## Rattus norvegicus Eukaryotic translation initiation factor 3 subunit A (Eif3a)

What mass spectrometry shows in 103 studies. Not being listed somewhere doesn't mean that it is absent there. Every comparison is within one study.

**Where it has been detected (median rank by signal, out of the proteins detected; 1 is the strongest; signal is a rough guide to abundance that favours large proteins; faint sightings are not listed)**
• heart primordium | no. 69 of 7200 (1 study)
• primitive heart tube | no. 99 of 7100 (1 study)
• cardiomyocyte-neuron co-culture | no. 73 of 2500 (1 study)
• oligodendrocyte precursor cells | no. 120 of 3400 (1 study)
• neurointermediate lobe of pituitary | no. 180 of 7400 (2 studies)
• INS-1 832/13 cells | no. 120 of 3200 (1 study)
• R28 cells | no. 170 of 4200 (1 study)
• C6 cells | no. 99 of 1300 (1 study)
• RCS cells | no. 160 of 3400 (1 study)
• thymus | no. 180 of 3800 (1 study)
• astrocytes | no. 180 of 3700 (1 study)
• INS-1 cells | no. 210 of 5000 (1 study)
• NR8383 macrophages | no. 130 of 1300 (1 study)
• prostate | no. 240 of 3900 (1 study)
• INS-1E cells | no. 400 of 6300 (2 studies, 160 to 650)
• plantaris muscle | no. 190 of 1100 (1 study)
• cardiomyocytes | no. 340 of 3500 (4 studies, 160 to 770)
• PC12 cells | no. 360 of 3600 (3 studies, 150 to 480)
• cardiac fibroblasts | no. 320 of 2800 (1 study)
• biotube graft | no. 250 of 1600 (1 study)
• left atrium | no. 480 of 5600 (1 study)
• lateral septum | no. 390 of 3800 (1 study)
• right atrium | no. 480 of 5700 (1 study)
• cultured neuronal cells | no. 510 of 6300 (1 study)
• NR8383 cells | no. 420 of 3700 (2 studies, 150 to 680)
• medial prefrontal cortex | no. 460 of 4500 (1 study)
• submandibular gland | no. 500 of 4700 (1 study)
• spermatids | no. 480 of 4200 (1 study)
• left ventricle | no. 570 of 5400 (1 study)
• right ventricle | no. 430 of 3200 (2 studies, 300 to 570)
• heart left ventricle | no. 450 of 3300 (5 studies, 140 to 1500)
• heart ventricle | no. 390 of 2100 (1 study)
• spermatocytes | no. 580 of 4300 (1 study)
• frontal cortex | no. 680 of 5800 (2 studies, 390 to 980)
• cortical neurons | no. 550 of 3300 (2 studies, 440 to 650)
• Sertoli cells | no. 640 of 4400 (1 study)
• skin | no. 290 of 780 (1 study)
• lung | no. 880 of 5100 (3 studies, 470 to 1100)
• testis | no. 710 of 3000 (4 studies, 330 to 1100)
• skeletal muscle | no. 670 of 2600 (2 studies, 480 to 860)
• liver | no. 770 of 3300 (12 studies, middle half 550 to 850)
• medial amygdala | no. 940 of 4500 (1 study)
• spleen | no. 740 of 2600 (1 study)
• heart | no. 680 of 2100 (13 studies, middle half 440 to 1000)
• bone marrow mesenchymal stromal cells | no. 1300 of 7300 (1 study)
• kidney | no. 990 of 4000 (6 studies, 560 to 1500)
• hippocampus | no. 1100 of 4600 (8 studies, middle half 550 to 1500)
• glomerulus | no. 1300 of 6200 (1 study)
• atrial cardiomyocytes | no. 1100 of 4400 (1 study)
• colon | no. 720 of 1800 (1 study)
• trigeminal ganglion | no. 1200 of 4800 (1 study)
• spinal cord | no. 1400 of 5500 (4 studies, 230 to 1900)
• kidney tubules | no. 1400 of 5900 (1 study)
• cerebellum molecular layer | no. 1400 of 5100 (1 study)
• neocortex | no. 1100 of 3300 (1 study)
• blood | no. 770 of 1400 (1 study)
• brain | no. 1200 of 3000 (8 studies, middle half 950 to 1400)
• nucleus accumbens | no. 1600 of 5900 (2 studies, 470 to 2800)
• cerebellar white matter | no. 1500 of 4900 (1 study)
• muscle | no. 870 of 1400 (1 study)
• primary hepatocytes | no. 1100 of 2200 (1 study)
• cerebral cortex | no. 1500 of 3900 (1 study)
• visual cortex | no. 1200 of 1900 (1 study)

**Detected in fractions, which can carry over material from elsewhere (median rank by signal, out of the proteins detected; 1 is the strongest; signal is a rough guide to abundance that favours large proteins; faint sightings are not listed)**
• L6 myoblasts, membranes | no. 55 of 6200 (1 study)
• PC12 cells, culture medium | no. 160 of 1900 (1 study)
• INS-1E cells, membranes | no. 430 of 9300 (1 study)
• cultured neurons, membranes | no. 420 of 2300 (1 study)
• INS-1E cells, cytoplasm | no. 760 of 6800 (1 study)
• INS-1E cells, nucleus | no. 950 of 9300 (1 study)
• frontal cortex, synaptosomes | no. 820 of 6700 (1 study)
• right ventricle, mitochondria | no. 530 of 2500 (1 study)
• cultured neuronal cells, culture medium | no. 730 of 2900 (1 study)
• hippocampus, synaptoneurosomes | no. 910 of 3800 (1 study)
• liver, microsomes | no. 1200 of 5400 (1 study)

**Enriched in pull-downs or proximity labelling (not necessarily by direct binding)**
• streptavidin pull-downs from adult rat cardiomyocytes expressing Cavβ2b-V5-APEX2, treated with biotin-phenol; biotinylated (+H2O2) vs non-activated (-H2O2) Cavβ2b-APEX2 pull-down: quantified only in with H2O2 (n=3)
• anti-PAK1 or control IgG immunoprecipitates from primary rat oligodendrocyte cultures; PAK1 immunoprecipitation vs control IgG immunoprecipitation: quantified only in PAK1 IP (n=5)